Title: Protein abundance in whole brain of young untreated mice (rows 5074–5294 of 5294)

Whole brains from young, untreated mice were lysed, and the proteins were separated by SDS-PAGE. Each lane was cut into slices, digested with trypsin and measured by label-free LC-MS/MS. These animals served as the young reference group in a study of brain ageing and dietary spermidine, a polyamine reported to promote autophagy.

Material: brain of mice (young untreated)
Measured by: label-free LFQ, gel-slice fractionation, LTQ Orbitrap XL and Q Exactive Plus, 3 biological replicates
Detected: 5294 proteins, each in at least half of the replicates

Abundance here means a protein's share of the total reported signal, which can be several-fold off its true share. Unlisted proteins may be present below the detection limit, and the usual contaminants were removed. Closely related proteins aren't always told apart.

5074. Snx24: 0.78 ppm
5075. Med18: 0.78 ppm
5076. Oard1: 0.78 ppm
5077. Lmf1: 0.77 ppm, seen in 2 of 3
5078. Limch1: 0.77 ppm
5079. Hnrnpc: 0.77 ppm, seen in 2 of 3
5080. Apoc3: 0.77 ppm
5081. Mfn1: 0.77 ppm
5082. Hax1: 0.77 ppm
5083. Hacl1: 0.76 ppm
5084. Dctpp1: 0.76 ppm
5085. Hnrnph3: 0.76 ppm, seen in 2 of 3
5086. Cdk11b: 0.75 ppm
5087. Vamp8: 0.75 ppm
5088. Ttbk2: 0.75 ppm
5089. Exosc6: 0.75 ppm, seen in 2 of 3
5090. Safb: 0.75 ppm, seen in 2 of 3
5091. Gla: 0.74 ppm
5092. Armcx2: 0.74 ppm
5093. Phkg2: 0.74 ppm, seen in 2 of 3
5094. Il1rapl1: 0.74 ppm, seen in 2 of 3
5095. Elp5: 0.73 ppm, seen in 2 of 3
5096. Frmd8: 0.73 ppm
5097. Cdr2l: 0.73 ppm
5098. Vav3: 0.73 ppm, seen in 2 of 3
5099. Atg13: 0.73 ppm
5100. Cdk19: 0.72 ppm
5101. Ptrh1: 0.72 ppm
5102. Wdr17: 0.72 ppm, seen in 2 of 3
5103. Asph: 0.72 ppm, seen in 2 of 3
5104. Fcer1g: 0.72 ppm
5105. Cdk13: 0.72 ppm, seen in 2 of 3
5106. Kcnj11: 0.72 ppm, seen in 2 of 3
5107. Chn2: 0.72 ppm, seen in 2 of 3
5108. Hsd11b1: 0.72 ppm, seen in 2 of 3
5109. Unc80: 0.71 ppm, seen in 2 of 3
5110. Fam50a: 0.71 ppm
5111. Hebp2: 0.71 ppm, seen in 2 of 3
5112. Plxdc2: 0.71 ppm
5113. Ctnnbip1: 0.71 ppm
5114. Ccdc9: 0.71 ppm
5115. Cox19: 0.7 ppm
5116. Mif4gd: 0.7 ppm
5117. P4ha1: 0.7 ppm, seen in 2 of 3
5118. Higd2a: 0.7 ppm, seen in 2 of 3
5119. Ptpn3: 0.7 ppm
5120. Ifitm3/Ifitm2: 0.69 ppm
5121. Lbhd2: 0.69 ppm
5122. Ovca2: 0.69 ppm, seen in 2 of 3
5123. Sh2d5: 0.69 ppm
5124. Rrm2b: 0.69 ppm
5125. Flrt1: 0.68 ppm, seen in 2 of 3
5126. Mrps9: 0.68 ppm
5127. D17h6s53e: 0.68 ppm, seen in 2 of 3
5128. Igkc: 0.68 ppm
5129. Qtrt1: 0.68 ppm, seen in 2 of 3
5130. Ddrgk1: 0.67 ppm
5131. Ppp1r14c: 0.67 ppm, seen in 2 of 3
5132. Dut: 0.67 ppm, seen in 2 of 3
5133. Zfyve19: 0.67 ppm
5134. Inip: 0.67 ppm
5135. Pbxip1: 0.67 ppm, seen in 2 of 3
5136. Cdk5r1: 0.67 ppm
5137. Pid1: 0.67 ppm, seen in 2 of 3
5138. Mmp17: 0.66 ppm
5139. Nudt7: 0.65 ppm, seen in 2 of 3
5140. Ptprr: 0.65 ppm, seen in 2 of 3
5141. Hkdc1: 0.64 ppm, seen in 2 of 3
5142. Dph7: 0.64 ppm, seen in 2 of 3
5143. Alg11: 0.64 ppm, seen in 2 of 3
5144. Pter: 0.64 ppm
5145. Q6PIU9, Uncharacterized protein FLJ45252 homolog: 0.64 ppm
5146. Serpinb8: 0.64 ppm, seen in 2 of 3
5147. Tmem63c: 0.63 ppm, seen in 2 of 3
5148. Zfpl1: 0.63 ppm, seen in 2 of 3
5149. Elfn1: 0.63 ppm, seen in 2 of 3
5150. Aldh16a1: 0.62 ppm, seen in 2 of 3
5151. Smim8: 0.62 ppm, seen in 2 of 3
5152. Tspan15: 0.61 ppm, seen in 2 of 3
5153. Tmem120a: 0.61 ppm, seen in 2 of 3
5154. Ccdc167: 0.61 ppm
5155. Rufy2: 0.61 ppm, seen in 2 of 3
5156. Tfb1m: 0.6 ppm, seen in 2 of 3
5157. Gpat4: 0.6 ppm
5158. Tom1l1: 0.6 ppm, seen in 2 of 3
5159. Edem3: 0.6 ppm, seen in 2 of 3
5160. Prkg2: 0.6 ppm
5161. Spry2: 0.6 ppm, seen in 2 of 3
5162. Diablo: 0.59 ppm, seen in 2 of 3
5163. Rnf150: 0.59 ppm, seen in 2 of 3
5164. Mettl1: 0.59 ppm
5165. Ap5z1: 0.59 ppm, seen in 2 of 3
5166. Tbc1d8b: 0.59 ppm
5167. H1-3: 0.58 ppm, seen in 2 of 3
5168. Garem1: 0.58 ppm, seen in 2 of 3
5169. Fgfr1: 0.58 ppm, seen in 2 of 3
5170. Mrps18b: 0.58 ppm
5171. Q91WE4, UPF0729 protein C18orf32 homolog: 0.58 ppm
5172. Parg: 0.58 ppm
5173. Psmb9: 0.58 ppm
5174. Gbp7: 0.58 ppm
5175. Wdr5: 0.57 ppm, seen in 2 of 3
5176. Smarcb1: 0.57 ppm
5177. Megf8: 0.57 ppm, seen in 2 of 3
5178. Slc4a1ap: 0.57 ppm
5179. Pum2: 0.57 ppm, seen in 2 of 3
5180. Serping1: 0.56 ppm, seen in 2 of 3
5181. Serpinc1: 0.56 ppm
5182. Ndufaf6: 0.56 ppm, seen in 2 of 3
5183. Kcnq3: 0.56 ppm, seen in 2 of 3
5184. Mxra7: 0.56 ppm
5185. Tmem100: 0.55 ppm, seen in 2 of 3
5186. Galc: 0.55 ppm
5187. Pdcd4: 0.55 ppm, seen in 2 of 3
5188. Kxd1: 0.55 ppm, seen in 2 of 3
5189. Pxk: 0.55 ppm, seen in 2 of 3
5190. Lyz2/Lyz1: 0.54 ppm
5191. Mepce: 0.54 ppm, seen in 2 of 3
5192. COA4: 0.53 ppm, seen in 2 of 3
5193. Cpeb2: 0.53 ppm, seen in 2 of 3
5194. Ube2q1: 0.53 ppm, seen in 2 of 3
5195. Cyb5d2: 0.53 ppm
5196. Med24: 0.53 ppm, seen in 2 of 3
5197. Cfap410: 0.52 ppm, seen in 2 of 3
5198. Rbp4: 0.52 ppm, seen in 2 of 3
5199. Lyrm1: 0.52 ppm, seen in 2 of 3
5200. Tesk1: 0.51 ppm, seen in 2 of 3
5201. Smim26: 0.51 ppm, seen in 2 of 3
5202. Tmem41b: 0.5 ppm, seen in 2 of 3
5203. Htatip2: 0.5 ppm, seen in 2 of 3
5204. Alpl: 0.49 ppm, seen in 2 of 3
5205. Nptx2: 0.49 ppm, seen in 2 of 3
5206. Cd38: 0.49 ppm, seen in 2 of 3
5207. Aga: 0.49 ppm, seen in 2 of 3
5208. Znf385a: 0.49 ppm, seen in 2 of 3
5209. Rundc3b: 0.49 ppm, seen in 2 of 3
5210. Cmc2: 0.49 ppm
5211. Bin2: 0.49 ppm
5212. Igfbp5: 0.48 ppm, seen in 2 of 3
5213. Efnb2: 0.48 ppm, seen in 2 of 3
5214. Lemd3: 0.48 ppm, seen in 2 of 3
5215. Q5EBG8, Uncharacterized protein C1orf50 homolog: 0.48 ppm, seen in 2 of 3
5216. Ighv1-76: 0.48 ppm, seen in 2 of 3
5217. Tdrd3: 0.47 ppm, seen in 2 of 3
5218. Sdsl: 0.47 ppm, seen in 2 of 3
5219. Gtpbp8: 0.46 ppm, seen in 2 of 3
5220. Pdlim2: 0.46 ppm
5221. Cbfb: 0.46 ppm, seen in 2 of 3
5222. Mrpl34: 0.46 ppm
5223. P01645, Ig kappa chain V-V region HP 93G7: 0.46 ppm, seen in 2 of 3
5224. Sult1a1: 0.46 ppm, seen in 2 of 3
5225. Dph6: 0.46 ppm, seen in 2 of 3
5226. Cdk5r2: 0.45 ppm, seen in 2 of 3
5227. Reep6: 0.45 ppm, seen in 2 of 3
5228. Cox16: 0.45 ppm, seen in 2 of 3
5229. Trmt61a: 0.44 ppm, seen in 2 of 3
5230. Brap: 0.43 ppm, seen in 2 of 3
5231. Nrip3: 0.43 ppm, seen in 2 of 3
5232. Fam107b: 0.43 ppm, seen in 2 of 3
5233. Usp38: 0.43 ppm, seen in 2 of 3
5234. Cnep1r1: 0.42 ppm, seen in 2 of 3
5235. Exosc2: 0.42 ppm, seen in 2 of 3
5236. Tac3: 0.42 ppm, seen in 2 of 3
5237. Polr2j: 0.42 ppm
5238. Svs2: 0.41 ppm, seen in 2 of 3
5239. Lipt2: 0.41 ppm, seen in 2 of 3
5240. Med11: 0.41 ppm, seen in 2 of 3
5241. Aasdhppt: 0.4 ppm, seen in 2 of 3
5242. Cdkn2aipnl: 0.4 ppm
5243. Rbm33: 0.39 ppm, seen in 2 of 3
5244. Nudt15: 0.39 ppm
5245. Polr2g: 0.39 ppm, seen in 2 of 3
5246. Tmeff1: 0.39 ppm, seen in 2 of 3
5247. Sdhaf3: 0.38 ppm
5248. Ift20: 0.38 ppm
5249. Grm8: 0.38 ppm, seen in 2 of 3
5250. Pja2: 0.38 ppm, seen in 2 of 3
5251. Surf1: 0.38 ppm, seen in 2 of 3
5252. Tlcd4: 0.37 ppm, seen in 2 of 3
5253. Minar2: 0.37 ppm, seen in 2 of 3
5254. Trir: 0.37 ppm, seen in 2 of 3
5255. Stk11ip: 0.37 ppm, seen in 2 of 3
5256. Pex16: 0.36 ppm, seen in 2 of 3
5257. Cdk9: 0.36 ppm, seen in 2 of 3
5258. Frmpd4: 0.36 ppm
5259. Fbxo4: 0.36 ppm, seen in 2 of 3
5260. Smu1: 0.36 ppm, seen in 2 of 3
5261. Mboat2: 0.35 ppm, seen in 2 of 3
5262. Ecd: 0.35 ppm
5263. Dnajc15: 0.34 ppm, seen in 2 of 3
5264. Cps1: 0.34 ppm, seen in 2 of 3
5265. Lbh: 0.33 ppm, seen in 2 of 3
5266. Rbm15: 0.33 ppm, seen in 2 of 3
5267. Spata2: 0.33 ppm, seen in 2 of 3
5268. H2bu2/H2bc26/H2bc21: 0.33 ppm, seen in 2 of 3
5269. Mrpl20: 0.33 ppm, seen in 2 of 3
5270. Mustn1: 0.31 ppm
5271. Txnrd3: 0.31 ppm, seen in 2 of 3
5272. Timm17b: 0.3 ppm, seen in 2 of 3
5273. Polr1d: 0.3 ppm, seen in 2 of 3
5274. Max: 0.29 ppm, seen in 2 of 3
5275. Fam185a: 0.28 ppm, seen in 2 of 3
5276. Palm3: 0.28 ppm, seen in 2 of 3
5277. Scgn: 0.27 ppm, seen in 2 of 3
5278. Plcd4: 0.27 ppm
5279. Rusc1: 0.26 ppm, seen in 2 of 3
5280. Gls2: 0.26 ppm
5281. Itpkb: 0.26 ppm, seen in 2 of 3
5282. Crabp2: 0.26 ppm, seen in 2 of 3
5283. Hspb6: 0.26 ppm, seen in 2 of 3
5284. Rnaset2: 0.26 ppm, seen in 2 of 3
5285. Bacc1: 0.24 ppm, seen in 2 of 3
5286. Nelfa: 0.22 ppm, seen in 2 of 3
5287. Magee2: 0.21 ppm, seen in 2 of 3
5288. Znf706: 0.21 ppm, seen in 2 of 3
5289. Cfd: 0.17 ppm, seen in 2 of 3
5290. Atxn3: 0.16 ppm, seen in 2 of 3
5291. Pdrg1: 0.16 ppm, seen in 2 of 3
5292. Nprl3: 0.12 ppm, seen in 2 of 3
5293. Eif4ebp2: 0.12 ppm, seen in 2 of 3
5294. Tgoln1/Tgoln2: 0.11 ppm, seen in 2 of 3